kappaTry, KappaTry in Drosophila melanogaster [A1Z8J7]

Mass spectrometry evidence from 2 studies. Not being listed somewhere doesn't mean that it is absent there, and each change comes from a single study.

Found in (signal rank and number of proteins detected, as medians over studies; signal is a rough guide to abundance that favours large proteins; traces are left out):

* midgut  #1100 of 2400 (1 study)

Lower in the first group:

* P. entomophila infection (6 h) vs uninfected, in dissected guts of adult male Drosophila melanogaster: 2.4x (n=5)
* P. entomophila infection (16 h) vs uninfected, in dissected guts of adult male Drosophila melanogaster: 3.6x (n=5)
* P. entomophila infection (16 h) vs uninfected, in dissected guts of adult female Drosophila melanogaster: 4.3x (n=5)